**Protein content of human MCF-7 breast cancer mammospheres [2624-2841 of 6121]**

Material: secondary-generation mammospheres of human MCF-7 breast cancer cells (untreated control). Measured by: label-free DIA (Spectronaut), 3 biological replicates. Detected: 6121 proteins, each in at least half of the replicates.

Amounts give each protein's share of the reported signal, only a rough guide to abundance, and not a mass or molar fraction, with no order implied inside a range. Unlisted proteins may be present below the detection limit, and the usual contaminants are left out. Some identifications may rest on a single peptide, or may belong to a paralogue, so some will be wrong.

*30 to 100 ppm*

| gene name | accession | protein |
| --- | --- | --- |
| AARS2 | Q5JTZ9 | Alanine--tRNA ligase, mitochondrial |
| AASDHPPT | Q9NRN7 | L-aminoadipate-semialdehyde dehydrogenase-phosphopantetheinyl transferase |
| ACBD6 | Q9BR61 | Acyl-CoA-binding domain-containing protein 6 |
| ACTL10 | Q5JWF8 | Actin-like protein 10 |
| ADAM10 | O14672 | Disintegrin and metalloproteinase domain-containing protein 10 |
| ALYREF | E9PB61 | THO complex subunit 4 |
| AP4E1 | Q9UPM8 | AP-4 complex subunit epsilon-1 |
| APPBP2 | Q92624 | Amyloid protein-binding protein 2 |
| ARAF | P10398 | Serine/threonine-protein kinase A-Raf |
| ARGLU1 | Q9NWB6 | Arginine and glutamate-rich protein 1 |
| ATG5 | Q9H1Y0 | Autophagy protein 5 |
| ATP2B1 | P20020 | Plasma membrane calcium-transporting ATPase 1 |
| AURKA | O14965 | Aurora kinase A |
| BACC1 | Q8IXM2 | BPTF-associated chromatin complex component 1 |
| BAG2 | O95816 | BAG family molecular chaperone regulator 2 |
| BBLN | Q9BUW7 | Bublin coiled-coil protein |
| BCAR1 | P56945 | Breast cancer anti-estrogen resistance protein 1 |
| BDH2 | Q9BUT1 | Dehydrogenase/reductase SDR family member 6 |
| BTD | P43251 | Biotinidase |
| C18orf32 | Q8TCD1 | UPF0729 protein C18orf32 |
| CA5B | Q9Y2D0 | Carbonic anhydrase 5B, mitochondrial |
| CC2D1A | Q6P1N0 | Coiled-coil and C2 domain-containing protein 1A |
| CDKN1B | P46527 | Cyclin-dependent kinase inhibitor 1B |
| CDS2 | O95674 | Phosphatidate cytidylyltransferase 2 |
| CEBPB | P17676 | CCAAT/enhancer-binding protein beta |
| CHCHD5 | Q9BSY4 | Coiled-coil-helix-coiled-coil-helix domain-containing protein 5 |
| CHP1 | Q99653 | Calcineurin B homologous protein 1 |
| CHUK | O15111 | Inhibitor of nuclear factor kappa-B kinase subunit alpha |
| CNNM4 | Q6P4Q7 | Metal transporter CNNM4 |
| COMMD6 | Q7Z4G1 | COMM domain-containing protein 6 |
| COMMD7 | Q86VX2 | COMM domain-containing protein 7 |
| COPE | O14579 | Coatomer subunit epsilon |
| COX15 | Q7KZN9 | Heme A synthase COX15 |
| CPD | O75976 | Carboxypeptidase D |
| CREG1 | O75629 | Protein CREG1 |
| CSTF2T | Q9H0L4 | Cleavage stimulation factor subunit 2 tau variant |
| DCAKD | Q8WVC6 | Dephospho-CoA kinase domain-containing protein |
| DDX47 | Q9H0S4 | Probable ATP-dependent RNA helicase DDX47 |
| DNPEP | F8WAN0 | Aspartyl aminopeptidase |
| EHHADH | Q08426 | Peroxisomal bifunctional enzyme |
| EIF3M | Q7L2H7 | Eukaryotic translation initiation factor 3 subunit M |
| ENDOD1 | O94919 | Endonuclease domain-containing 1 protein |
| EPN2 | I3L2B2 | Epsin-2 |
| ERAP1 | Q9NZ08 | Endoplasmic reticulum aminopeptidase 1 |
| FAM133B | Q5BKY9 | Protein FAM133B |
| FAM91A1 | Q658Y4 | Protein FAM91A1 |
| FBL | P22087 | rRNA 2'-O-methyltransferase fibrillarin |
| FBXO2 | Q9UK22 | F-box only protein 2 |
| FYTTD1 | Q96QD9 | UAP56-interacting factor |
| GCSH | P23434 | Glycine cleavage system H protein, mitochondrial |
| GGPS1 | O95749 | Geranylgeranyl pyrophosphate synthase |
| GINS1 | Q14691 | DNA replication complex GINS protein PSF1 |
| GINS2 | Q9Y248 | DNA replication complex GINS protein PSF2 |
| GLTP | Q9NZD2 | Glycolipid transfer protein |
| GMIP | Q9P107 | GEM-interacting protein |
| GNPAT | O15228 | Dihydroxyacetone phosphate acyltransferase |
| GOLGA1 | Q92805 | Golgin subfamily A member 1 |
| GOLPH3L | Q9H4A5 | Golgi phosphoprotein 3-like |
| GPR107 | Q5VW38 | Protein GPR107 |
| GRAMD4 | Q6IC98 | GRAM domain-containing protein 4 |
| GRWD1 | Q9BQ67 | Glutamate-rich WD repeat-containing protein 1 |
| GYG1 | P46976 | Glycogenin-1 |
| HAGHL | Q6PII5 | Hydroxyacylglutathione hydrolase-like protein |
| HAX1 | O00165 | HCLS1-associated protein X-1 |
| HINT3 | Q9NQE9 | Adenosine 5'-monophosphoramidase HINT3 |
| HRH4 | Q9H3N8 | Histamine H4 receptor |
| HSD3B7 | Q9H2F3 | 3 beta-hydroxysteroid dehydrogenase type 7 |
| ICA1 | Q05084 | Islet cell autoantigen 1 |
| ICMT | O60725 | Protein-S-isoprenylcysteine O-methyltransferase |
| IFI16/PYHIN1 | Q16666 | Gamma-interferon-inducible protein 16 |
| INTS15 | Q96N11 | Integrator complex subunit 15 |
| ITPA | Q9BY32 | Inosine triphosphate pyrophosphatase |
| IWS1 | Q96ST2 | Protein IWS1 homolog |
| KDM1B | Q8NB78 | Lysine-specific histone demethylase 2 |
| KGD4 | P82909 | Alpha-ketoglutarate dehydrogenase component 4 |
| KIAA1191 | Q96A73 | Putative monooxygenase p33MONOX |
| KLHDC4 | Q8TBB5 | Kelch domain-containing protein 4 |
| LANCL1 | O43813 | Glutathione S-transferase LANCL1 |
| LGMN | Q99538 | Legumain |
| LIN7C | Q9NUP9 | Protein lin-7 homolog C |
| LTN1 | O94822 | E3 ubiquitin-protein ligase listerin |
| LYAR | Q9NX58 | Cell growth-regulating nucleolar protein |
| MACF1 | E9PLY5 | Microtubule-actin cross-linking factor 1, isoforms 6/7 |
| MAT2B | Q9NZL9 | Methionine adenosyltransferase 2 subunit beta |
| MBD2 | Q9UBB5 | Methyl-CpG-binding domain protein 2 |
| MBD3 | O95983 | Methyl-CpG-binding domain protein 3 |
| MCM3AP | O60318 | Germinal-center associated nuclear protein |
| MCU | Q8NE86 | Calcium uniporter protein, mitochondrial |
| METTL5 | Q9NRN9 | rRNA N(6)-adenosine-methyltransferase METTL5 |
| MGAT1 | P26572 | Alpha-1,3-mannosyl-glycoprotein 2-beta-N-acetylglucosaminyltransferase |
| MGAT5 | Q09328 | Alpha-1,6-mannosylglycoprotein 6-beta-N-acetylglucosaminyltransferase A |
| MIA3 | Q5JRA6 | Transport and Golgi organization protein 1 homolog |
| MIOS | Q9NXC5 | GATOR2 complex protein MIOS |
| MLKL | Q8NB16 | Mixed lineage kinase domain-like protein |
| MMAA | Q8IVH4 | Methylmalonic aciduria type A protein, mitochondrial |
| MROH1 | Q8NDA8 | Maestro heat-like repeat-containing protein family member 1 |
| MRPL17 | Q9NRX2 | Large ribosomal subunit protein bL17m |
| MRPL34 | Q9BQ48 | Large ribosomal subunit protein bL34m |
| MRPS11 | P82912 | Small ribosomal subunit protein uS11m |
| MRPS23 | Q9Y3D9 | Small ribosomal subunit protein mS23 |
| MRPS25 | P82663 | Small ribosomal subunit protein mS25 |
| MTA1 | Q13330 | Metastasis-associated protein MTA1 |
| MTMR12 | Q9C0I1 | Myotubularin-related protein 12 |
| MTX3 | Q5HYI7 | Metaxin-3 |
| MYO18A | Q92614 | Unconventional myosin-XVIIIa |
| NADK2 | Q4G0N4 | NAD kinase 2, mitochondrial |
| NARS2 | Q96I59 | Asparaginyl-tRNA synthetase |
| NCOA3 | Q9Y6Q9 | Nuclear receptor coactivator 3 |
| NDUFB1 | O75438 | NADH dehydrogenase [ubiquinone] 1 beta subcomplex subunit 1 |
| NDUFV3 | P56181 | NADH dehydrogenase [ubiquinone] flavoprotein 3, mitochondrial |
| NECTIN1 | Q15223 | Nectin-1 |
| NFIC | P08651 | Nuclear factor 1 C-type |
| NLN | Q9BYT8 | Neurolysin, mitochondrial |
| NOSIP | Q9Y314 | Nitric oxide synthase-interacting protein |
| NPM1 | A0A7I2V5J8 | Nucleophosmin |
| NR2F6 | P10588 | Nuclear receptor subfamily 2 group F member 6 |
| NUFIP2 | Q7Z417 | FMR1-interacting protein NUFIP2 |
| OCRL | Q01968 | Inositol polyphosphate 5-phosphatase OCRL |
| OTUD7B | Q6GQQ9 | OTU domain-containing protein 7B |
| OXR1 | Q8N573 | Oxidation resistance protein 1 |
| PACSIN3 | Q9UKS6 | Protein kinase C and casein kinase substrate in neurons protein 3 |
| PALLD | Q8WX93 | Palladin |
| PDCD11 | Q14690 | Protein RRP5 homolog |
| PEX1 | O43933 | Peroxisomal ATPase PEX1 |
| PEX14 | O75381 | Peroxisomal membrane protein PEX14 |
| PEX3 | P56589 | Peroxisomal biogenesis factor 3 |
| PIGO | Q8TEQ8 | GPI ethanolamine phosphate transferase 3, catalytic subunit |
| PIP4P1 | Q86T03 | Type 1 phosphatidylinositol 4,5-bisphosphate 4-phosphatase |
| PITHD1 | Q9GZP4 | PITH domain-containing protein 1 |
| PITPNA | Q00169 | Phosphatidylinositol transfer protein alpha isoform |
| PLPP6 | Q8IY26 | Polyisoprenoid diphosphate/phosphate phosphohydrolase PLPP6 |
| PLRG1 | O43660 | Pleiotropic regulator 1 |
| PML | P29590 | Protein PML |
| POLR1G | O15446 | DNA-directed RNA polymerase I subunit RPA34 |
| POLR2B | P30876 | DNA-directed RNA polymerase II subunit RPB2 |
| PPP1R18 | Q6NYC8 | Phostensin |
| PPP6R2 | O75170 | Serine/threonine-protein phosphatase 6 regulatory subunit 2 |
| PSMB3 | P49720 | Proteasome subunit beta type-3 |
| PSMG2 | Q969U7 | Proteasome assembly chaperone 2 |
| PTDSS1 | P48651 | Phosphatidylserine synthase 1 |
| PUM3 | Q15397 | Pumilio homolog 3 |
| QRICH1 | Q2TAL8 | Transcriptional regulator QRICH1 |
| RAB23 | Q9ULC3 | Ras-related protein Rab-23 |
| RAP2A | P10114 | Ras-related protein Rap-2a |
| RBMS1/RBMS3 | P29558 | RNA-binding motif, single-stranded-interacting protein 1 |
| REL | Q04864 | Proto-oncogene c-Rel |
| RET | P07949 | Proto-oncogene tyrosine-protein kinase receptor Ret |
| RFX1 | P22670 | MHC class II regulatory factor RFX1 |
| RNF113A | O15541 | E3 ubiquitin-protein ligase RNF113A |
| RNF2 | Q99496 | E3 ubiquitin-protein ligase RING2 |
| RP2 | O75695 | Protein XRP2 |
| RPIA | P49247 | Ribose-5-phosphate isomerase |
| RPLP0P6 | Q8NHW5 | Putative ribosomal protein uL10-like |
| RPS6KA5 | O75582 | Ribosomal protein S6 kinase alpha-5 |
| RRM2B | Q7LG56 | Ribonucleoside-diphosphate reductase subunit M2 B |
| SCD5 | Q86SK9 | Stearoyl-CoA desaturase 5 |
| SCFD2 | Q8WU76 | Sec1 family domain-containing protein 2 |
| SCPEP1 | Q9HB40 | Retinoid-inducible serine carboxypeptidase |
| SCRN3 | Q0VDG4 | Secernin-3 |
| SDAD1 | Q9NVU7 | Protein SDA1 homolog |
| SENP3 | Q9H4L4 | Sentrin-specific protease 3 |
| SFSWAP | Q12872 | Splicing factor, suppressor of white-apricot homolog |
| SFT2D2 | O95562 | Vesicle transport protein SFT2B |
| SH3PXD2B | A1X283 | SH3 and PX domain-containing protein 2B |
| SIDT2 | Q8NBJ9 | SID1 transmembrane family member 2 |
| SLC25A12 | O75746 | Electrogenic aspartate/glutamate antiporter SLC25A12, mitochondrial |
| SLC29A1 | Q99808 | Equilibrative nucleoside transporter 1 |
| SLC35A1 | P78382 | CMP-sialic acid transporter |
| SNTB2 | Q13425 | Beta-2-syntrophin |
| SNX15 | Q9NRS6 | Sorting nexin-15 |
| SNX27 | Q96L92 | Sorting nexin-27 |
| SPICE1 | Q8N0Z3 | Spindle and centriole-associated protein 1 |
| SRBD1 | Q8N5C6 | S1 RNA-binding domain-containing protein 1 |
| STAB2 | Q8WWQ8 | Stabilin-2 |
| STAT6 | P42226 | Signal transducer and activator of transcription 6 |
| STK26 | Q9P289 | Serine/threonine-protein kinase 26 |
| SUCLG1 | P53597 | Succinate--CoA ligase [ADP/GDP-forming] subunit alpha, mitochondrial |
| SUGP1 | Q8IWZ8 | SURP and G-patch domain-containing protein 1 |
| SURF6 | O75683 | Surfeit locus protein 6 |
| TAB1 | Q15750 | TGF-beta-activated kinase 1 and MAP3K7-binding protein 1 |
| TANC1 | Q9C0D5 | Protein TANC1 |
| TCEAL3 | Q969E4 | Transcription elongation factor A protein-like 3 |
| TDRD7 | Q8NHU6 | Tudor domain-containing protein 7 |
| TFB2M | Q9H5Q4 | Dimethyladenosine transferase 2, mitochondrial |
| TIMM10B | Q9Y5J6 | Mitochondrial import inner membrane translocase subunit Tim10 B |
| TIMM22 | Q9Y584 | Mitochondrial import inner membrane translocase subunit Tim22 |
| TM2D3 | Q9BRN9 | TM2 domain-containing protein 3 |
| TMEM18 | Q96B42 | Transmembrane protein 18 |
| TMEM223 | A0PJW6 | Transmembrane protein 223 |
| TMPRSS9 | Q7Z410 | Transmembrane protease serine 9 |
| TMUB2 | Q71RG4 | Transmembrane and ubiquitin-like domain-containing protein 2 |
| TMX4 | Q9H1E5 | Thioredoxin-related transmembrane protein 4 |
| TOM1 | O60784 | Target of Myb1 membrane trafficking protein |
| TOM1L2 | Q6ZVM7 | TOM1-like protein 2 |
| TRAPPC10 | P48553 | Trafficking protein particle complex subunit 10 |
| TRIP11 | Q15643 | Thyroid receptor-interacting protein 11 |
| TRMT1L | Q7Z2T5 | tRNA (guanine(27)-N(2))-dimethyltransferase |
| TRMT5 | Q32P41 | tRNA (guanine(37)-N(1))-methyltransferase |
| TTC19 | Q6DKK2 | Tetratricopeptide repeat protein 19, mitochondrial |
| TXNIP | Q9H3M7 | Thioredoxin-interacting protein |
| UBE2B | P63146 | Ubiquitin-conjugating enzyme E2 B |
| UNC45A | Q9H3U1 | Protein unc-45 homolog A |
| UQCC3 | Q6UW78 | Ubiquinol-cytochrome-c reductase complex assembly factor 3 |
| UQCC6 | Q69YU5 | Ubiquinol-cytochrome c reductase complex assembly factor 6 |
| VCPIP1 | Q96JH7 | Deubiquitinating protein VCPIP1 |
| VPS39 | Q96JC1 | Vam6/Vps39-like protein |
| VPS51 | Q9UID3 | Vacuolar protein sorting-associated protein 51 homolog |
| VPS52 | Q8N1B4 | Vacuolar protein sorting-associated protein 52 homolog |
| WDFY1 | Q8IWB7 | WD repeat and FYVE domain-containing protein 1 |
| WDR20 | Q8TBZ3 | WD repeat-containing protein 20 |
| WDR3 | Q9UNX4 | WD repeat-containing protein 3 |
| WDR45B | Q5MNZ6 | WD repeat domain phosphoinositide-interacting protein 3 |
| WDR70 | Q9NW82 | WD repeat-containing protein 70 |
| YTHDF1 | Q9BYJ9 | YTH domain-containing family protein 1 |
| ZC3H18 | Q86VM9 | Zinc finger CCCH domain-containing protein 18 |
| ZC3H4 | Q9UPT8 | Zinc finger CCCH domain-containing protein 4 |
| ZC3H8 | Q8N5P1 | Zinc finger CCCH domain-containing protein 8 |
| ZFYVE1 | Q9HBF4 | Zinc finger FYVE domain-containing protein 1 |